# DNA-directed RNA polymerase subunit (POLR1A), Bos taurus

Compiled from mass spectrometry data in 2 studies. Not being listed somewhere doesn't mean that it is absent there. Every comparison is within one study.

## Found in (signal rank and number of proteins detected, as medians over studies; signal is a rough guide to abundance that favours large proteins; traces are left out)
- MDBK cells (Bos taurus with Caprine alphaherpesvirus 1)  rank 1300 of 3100 (1 study)
- MDBK cells  rank 1400 of 3100 (1 study)

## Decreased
- conventional differentiation medium vs undifferentiated myoblasts in myoblast medium [primary bovine myoblast lines derived from skeletal muscle and expanded in culture]: 1.5-fold (n=2)